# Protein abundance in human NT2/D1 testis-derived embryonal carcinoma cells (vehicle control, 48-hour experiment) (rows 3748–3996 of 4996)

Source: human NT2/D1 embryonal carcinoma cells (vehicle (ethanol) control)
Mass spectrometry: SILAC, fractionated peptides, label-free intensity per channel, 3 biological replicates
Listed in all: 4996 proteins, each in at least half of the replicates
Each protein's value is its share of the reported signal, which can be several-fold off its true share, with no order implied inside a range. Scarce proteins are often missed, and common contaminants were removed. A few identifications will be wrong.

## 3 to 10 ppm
gene name,protein id,description
AAR2,Q9Y312,Protein AAR2 homolog
ACBD6,Q9BR61,Acyl-CoA-binding domain-containing protein 6
ACTR10,Q9NZ32,Actin-related protein 10
ACYP1,P07311,Acylphosphatase-1
AGTPBP1,Q9UPW5,Cytosolic carboxypeptidase 1
AHDC1,Q5TGY3,Transcription factor Gibbin
AKT1,P31749,RAC-alpha serine/threonine-protein kinase
ALG5,Q9Y673,Dolichyl-phosphate beta-glucosyltransferase
AMPH,P49418,Amphiphysin
ANAPC4,Q9UJX5,Anaphase-promoting complex subunit 4
APIP,Q96GX9,Methylthioribulose-1-phosphate dehydratase
ARPIN/AP3S2,Q7Z6K5,Arpin
ASCL5,Q7RTU5,Achaete-scute homolog 5
ATAD1,Q8NBU5,Outer mitochondrial transmembrane helix translocase
ATN1,P54259,Atrophin-1
ATP6AP1,Q15904,V-type proton ATPase subunit S1
ATP6V0A2,Q9Y487,V-type proton ATPase 116 kDa subunit a 2
ATRAID,Q6UW56,All-trans retinoic acid-induced differentiation factor
BAG5,Q9UL15,BAG family molecular chaperone regulator 5
BCL10,O95999,B-cell lymphoma/leukemia 10
BICD2,Q8TD16,Protein bicaudal D homolog 2
BLVRB,P30043,Flavin reductase (NADPH)
BPTF,Q12830,Nucleosome-remodeling factor subunit BPTF
BRD8,Q9H0E9,Bromodomain-containing protein 8
BSCL2,Q96G97,Seipin
C1GALT1C1,Q96EU7,C1GALT1-specific chaperone 1
C1orf122,Q6ZSJ8,Uncharacterized protein C1orf122
C8orf82,Q6P1X6,UPF0598 protein C8orf82
CARNMT1,Q8N4J0,Carnosine N-methyltransferase
CC2D1A,Q6P1N0,Coiled-coil and C2 domain-containing protein 1A
CCDC51,Q96ER9,Mitochondrial potassium channel
CCDC97,Q96F63,Coiled-coil domain-containing protein 97
CCND2,P30279,G1/S-specific cyclin-D2
CCNDBP1/TRNAU1AP,O95273,Cyclin-D1-binding protein 1
CCNL1,Q9UK58,Cyclin-L1
CCNT1,O60563,Cyclin-T1
CD320,Q9NPF0,CD320 antigen
CD46,P15529,Membrane cofactor protein
CFAP36,Q96G28,Cilia- and flagella-associated protein 36
CHRAC1,Q9NRG0,Chromatin accessibility complex protein 1
CLN6,Q9NWW5,Ceroid-lipofuscinosis neuronal protein 6
CLPTM1L,Q96KA5,Lipid scramblase CLPTM1L
CMTR1,Q8N1G2,Cap-specific mRNA (nucleoside-2'-O-)-methyltransferase 1
COMMD8,Q9NX08,COMM domain-containing protein 8
CPA5/ZNF25,Q8WXQ8,Carboxypeptidase A5
CRYZL1,O95825,Quinone oxidoreductase-like protein 1
CUL5,Q93034,Cullin-5
CYTH3/CYTH2,O43739,Cytohesin-3
DCK,P27707,Deoxycytidine kinase
DDX28,Q9NUL7,Probable ATP-dependent RNA helicase DDX28
DDX59,Q5T1V6,Probable ATP-dependent RNA helicase DDX59
DGKZ,Q13574,Diacylglycerol kinase zeta
DHX8,Q14562,ATP-dependent RNA helicase DHX8
DIP2B,Q9P265,Disco-interacting protein 2 homolog B
DIS3L2,Q8IYB7,DIS3-like exonuclease 2
DNAJC21,Q5F1R6,DnaJ homolog subfamily C member 21
DNMBP,Q6XZF7,Dynamin-binding protein
DSC2/DSC3,Q02487,Desmocollin-2
DUS2,Q9NX74,tRNA-dihydrouridine(20) synthase [NAD(P)+]-like
ECHDC1,Q9NTX5,Ethylmalonyl-CoA decarboxylase
EDEM3,Q9BZQ6,ER degradation-enhancing alpha-mannosidase-like protein 3
ELMO1,Q92556,Engulfment and cell motility protein 1
ERCC3,P19447,General transcription and DNA repair factor IIH helicase/translocase subunit XPB
EXOC3,O60645,Exocyst complex component 3
EXT2,Q93063,Exostosin-2
FAIM,Q9NVQ4,Fas apoptotic inhibitory molecule 1
FAM20B,O75063,Glycosaminoglycan xylosylkinase
FBLN1,P23142,Fibulin-1
FBXL12,Q9NXK8,F-box/LRR-repeat protein 12
FIBIN,Q8TAL6,Fin bud initiation factor homolog
FMNL2,Q96PY5,Formin-like protein 2
FNBP4,Q8N3X1,Formin-binding protein 4
FOXRED1,Q96CU9,FAD-dependent oxidoreductase domain-containing protein 1
FSD1,Q9BTV5,Fibronectin type III and SPRY domain-containing protein 1
FTH1,P02794,Ferritin heavy chain
GALNS,P34059,N-acetylgalactosamine-6-sulfatase
GBA1,P04062,Lysosomal acid glucosylceramidase
GLIPR2,Q9H4G4,Golgi-associated plant pathogenesis-related protein 1
GOLGA5,Q8TBA6,Golgin subfamily A member 5
GP2/ZDHHC16,P55259,Pancreatic secretory granule membrane major glycoprotein GP2
GRHL3,Q8TE85,Grainyhead-like protein 3 homolog
GTF2H4,Q92759,General transcription factor IIH subunit 4
HAUS1,Q96CS2,HAUS augmin-like complex subunit 1
HAUS6,Q7Z4H7,HAUS augmin-like complex subunit 6
HDAC3,O15379,Histone deacetylase 3
HERC5,Q9UII4,E3 ISG15--protein ligase HERC5
HMOX1,P09601,Heme oxygenase 1
HOOK3,Q86VS8,Protein Hook homolog 3
HOXB3/GIP,P14651,Homeobox protein Hox-B3
IFT25,Q9Y547,Intraflagellar transport protein 25 homolog
IGF1R,P08069,Insulin-like growth factor 1 receptor
IMPA1,P29218,Inositol monophosphatase 1
INTS2,Q9H0H0,Integrator complex subunit 2
INTS9,Q9NV88,Integrator complex subunit 9
ITGB4,P16144,Integrin beta-4
KIAA1143,Q96AT1,Uncharacterized protein KIAA1143
KIF13B/KIF13A,Q9NQT8,Kinesin-like protein KIF13B
KIF14,Q15058,Kinesin-like protein KIF14
KIRREL1,Q96J84,Kin of IRRE-like protein 1
LAMTOR4,Q0VGL1,Ragulator complex protein LAMTOR4
LDAH,Q9H6V9,Lipid droplet-associated hydrolase
LDB2,O43679,LIM domain-binding protein 2
LENG8,Q96PV6,Leukocyte receptor cluster member 8
LHPP,Q9H008,Phospholysine phosphohistidine inorganic pyrophosphate phosphatase
LIN28B,Q6ZN17,Protein lin-28 homolog B
LMO4,P61968,LIM domain transcription factor LMO4
MALT1,Q9UDY8,Mucosa-associated lymphoid tissue lymphoma translocation protein 1
MAPKAPK3,Q16644,MAP kinase-activated protein kinase 3
MED22,Q15528,Mediator of RNA polymerase II transcription subunit 22
MED23,Q9ULK4,Mediator of RNA polymerase II transcription subunit 23
MED28,Q9H204,Mediator of RNA polymerase II transcription subunit 28
MELK,Q14680,Maternal embryonic leucine zipper kinase
MGRN1,O60291,E3 ubiquitin-protein ligase MGRN1
MLST8,Q9BVC4,Target of rapamycin complex subunit LST8
MPDU1,O75352,Mannose-P-dolichol utilization defect 1 protein
MPZL1,O95297,Myelin protein zero-like protein 1
MTCL2,O94964,Microtubule cross-linking factor 2
MTMR12,Q9C0I1,Myotubularin-related protein 12
MYL9,P24844,Myosin regulatory light polypeptide 9
MYO9B,Q13459,Unconventional myosin-IXb
NAF1,Q96HR8,H/ACA ribonucleoprotein complex non-core subunit NAF1
NDUFAF4,Q9P032,NADH dehydrogenase [ubiquinone] 1 alpha subcomplex assembly factor 4
NEO1,Q92859,Neogenin
NFATC2IP,Q8NCF5,NFATC2-interacting protein
NFKB2,Q00653,Nuclear factor NF-kappa-B p100 subunit
NFXL1,Q6ZNB6,NF-X1-type zinc finger protein NFXL1
NOL7,Q9UMY1,U3 small nucleolar RNA-associated protein NOL7
NOL8,Q76FK4,Nucleolar protein 8
NOP10,Q9NPE3,H/ACA ribonucleoprotein complex subunit 3
NOTCH1/SLC6A13,P46531,Neurogenic locus notch homolog protein 1
NOTCH2,Q04721,Neurogenic locus notch homolog protein 2
NRP2,O60462,Neuropilin-2
NSMCE3,Q96MG7,Non-structural maintenance of chromosomes element 3 homolog
NSUN6,Q8TEA1,tRNA (cytosine(72)-C(5))-methyltransferase NSUN6
NT5C3A,Q9H0P0,Cytosolic 5'-nucleotidase 3A
NUCB2,P80303,Nucleobindin-2
OGFR,Q9NZT2,Opioid growth factor receptor
OIP5,O43482,Protein Mis18-beta
OLFML3,Q9NRN5,Olfactomedin-like protein 3
OTUD5,Q96G74,OTU domain-containing protein 5
PAPOLG,Q9BWT3,Poly(A) polymerase gamma
PCDH1,Q08174,Protocadherin-1
PCF11,O94913,Pre-mRNA cleavage complex 2 protein Pcf11
PCYT1A,P49585,Choline-phosphate cytidylyltransferase A
PECAM1,P16284,Platelet endothelial cell adhesion molecule
PEG3,Q9GZU2,Paternally-expressed gene 3 protein
PHF23,Q9BUL5,PHD finger protein 23
PITHD1,Q9GZP4,PITH domain-containing protein 1
POFUT2,Q9Y2G5,GDP-fucose protein O-fucosyltransferase 2
POGLUT3,Q7Z4H8,Protein O-glucosyltransferase 3
PPCS,Q9HAB8,Phosphopantothenate--cysteine ligase
PPHLN1,Q8NEY8,Periphilin-1
PPP1R10,Q96QC0,Serine/threonine-protein phosphatase 1 regulatory subunit 10
PPP2R5A,Q15172,Serine/threonine-protein phosphatase 2A 56 kDa regulatory subunit alpha isoform
PPP2R5C,Q13362,Serine/threonine-protein phosphatase 2A 56 kDa regulatory subunit gamma isoform
PRKACA,P17612,cAMP-dependent protein kinase catalytic subunit alpha
PSMG4,Q5JS54,Proteasome assembly chaperone 4
PXDN,Q92626,Peroxidasin homolog
Q6ZSR9,Q6ZSR9,Uncharacterized protein FLJ45252
Q8NA96,Q8NA96,Putative uncharacterized protein FLJ35723
RAB2B,Q8WUD1,Ras-related protein Rab-2B
RAB43,Q86YS6,Ras-related protein Rab-43
RABEPK,Q7Z6M1,Rab9 effector protein with kelch motifs
RAD54L2,Q9Y4B4,Helicase ARIP4
RAP1GAP2,Q684P5,Rap1 GTPase-activating protein 2
RASA1,P20936,Ras GTPase-activating protein 1
RBM33,Q96EV2,RNA-binding protein 33
RBM7,Q9Y580,RNA-binding protein 7
RELA,Q04206,Transcription factor p65
RETREG2,Q8NC44,Reticulophagy regulator 2
RHPN2,Q8IUC4,Rhophilin-2
RIPK1,Q13546,Receptor-interacting serine/threonine-protein kinase 1
RMDN3,Q96TC7,Regulator of microtubule dynamics protein 3
RNF25,Q96BH1,E3 ubiquitin-protein ligase RNF25
RRM2B,Q7LG56,Ribonucleoside-diphosphate reductase subunit M2 B
SALL3,Q9BXA9,Sal-like protein 3
SDF2,Q99470,Stromal cell-derived factor 2
SELENON,Q9NZV5,Selenoprotein N
SELENOT,P62341,Thioredoxin reductase-like selenoprotein T
SH2D4A,Q9H788,SH2 domain-containing protein 4A
SH3D19,Q5HYK7,SH3 domain-containing protein 19
SHPK,Q9UHJ6,Sedoheptulokinase
SKA3,Q8IX90,Spindle and kinetochore-associated protein 3
SKIL/FAM13C,P12757,Ski-like protein
SLC39A7,Q92504,Zinc transporter SLC39A7
SNAP29,O95721,Synaptosomal-associated protein 29
SNX17,Q15036,Sorting nexin-17
SPAG5,Q96R06,Sperm-associated antigen 5
SPECC1,Q5M775,Cytospin-B
SPG7,Q9UQ90,Mitochondrial inner membrane m-AAA protease component paraplegin
SPNS1,Q9H2V7,Protein spinster homolog 1
SRC,P12931,Proto-oncogene tyrosine-protein kinase Src
SRSF4,Q08170,Serine/arginine-rich splicing factor 4
STAT6,P42226,Signal transducer and activator of transcription 6
STIM1,Q13586,Stromal interaction molecule 1
SUFU,Q9UMX1,Suppressor of fused homolog
SVIL,O95425,Supervillin
SZRD1,Q7Z422,SUZ RNA-binding domain-containing
TACC1,O75410,Transforming acidic coiled-coil-containing protein 1
TAF4,O00268,Transcription initiation factor TFIID subunit 4
TBL1X,O60907,F-box-like/WD repeat-containing protein TBL1X
TDP2,O95551,Tyrosyl-DNA phosphodiesterase 2
TFAP2A/TFAP2B,P05549,Transcription factor AP-2-alpha
TIAM1,Q13009,Rho guanine nucleotide exchange factor TIAM1
TJAP1,Q5JTD0,Tight junction-associated protein 1
TMEM106B,Q9NUM4,Transmembrane protein 106B
TMTC3,Q6ZXV5,Protein O-mannosyl-transferase TMTC3
TMX4,Q9H1E5,Thioredoxin-related transmembrane protein 4
TNC,P24821,Tenascin
TOLLIP,Q9H0E2,Toll-interacting protein
TOM1,O60784,Target of Myb1 membrane trafficking protein
TONSL,Q96HA7,Tonsoku-like protein
TPMT,P51580,Thiopurine S-methyltransferase
TRIM22,Q8IYM9,E3 ubiquitin-protein ligase TRIM22
TRUB1,Q8WWH5,Pseudouridylate synthase TRUB1
TSEN15,Q8WW01,tRNA-splicing endonuclease subunit Sen15
TSPAN13,O95857,Tetraspanin-13
TSPAN3,O60637,Tetraspanin-3
TSR2,Q969E8,Pre-rRNA-processing protein TSR2 homolog
TSSC4,Q9Y5U2,U5 small nuclear ribonucleoprotein TSSC4
TUBGCP4/TLR6,Q9UGJ1,Gamma-tubulin complex component 4
TULP3,O75386,Tubby-related protein 3
TUT4,Q5TAX3,Terminal uridylyltransferase 4
UAP1,Q16222,UDP-N-acetylhexosamine pyrophosphorylase
USF1,P22415,Upstream stimulatory factor 1
USP16,Q9Y5T5,Ubiquitin carboxyl-terminal hydrolase 16
USP8,P40818,Ubiquitin carboxyl-terminal hydrolase 8
VANGL2,Q9ULK5,Vang-like protein 2
VPS26C,O14972,Vacuolar protein sorting-associated protein 26C
VPS36,Q86VN1,Vacuolar protein-sorting-associated protein 36
VPS51,Q9UID3,Vacuolar protein sorting-associated protein 51 homolog
WBP2,Q969T9,WW domain-binding protein 2
WDR11,Q9BZH6,WD repeat-containing protein 11
WDR45B,Q5MNZ6,WD repeat domain phosphoinositide-interacting protein 3
WDR59,Q6PJI9,GATOR2 complex protein WDR59
WDR81,Q562E7,WD repeat-containing protein 81
WNK3,Q9BYP7,Serine/threonine-protein kinase WNK3
XPNPEP3,Q9NQH7,Xaa-Pro aminopeptidase 3
XPO6,Q96QU8,Exportin-6
YPEL5,P62699,Protein yippee-like 5
ZCRB1,Q8TBF4,Zinc finger CCHC-type and RNA-binding motif-containing protein 1
ZFP36L2,P47974,mRNA decay activator protein ZFP36L2
ZMIZ1,Q9ULJ6,Zinc finger MIZ domain-containing protein 1
ZNF131,P52739,Zinc finger protein 131
ZNF217,O75362,Zinc finger protein 217
ZNF532,Q9HCE3,Zinc finger protein 532
ZNF592,Q92610,Zinc finger protein 592
ZNF830,Q96NB3,Zinc finger protein 830
ZWINT,O95229,Outer kinetochore KNL1 complex subunit ZWINT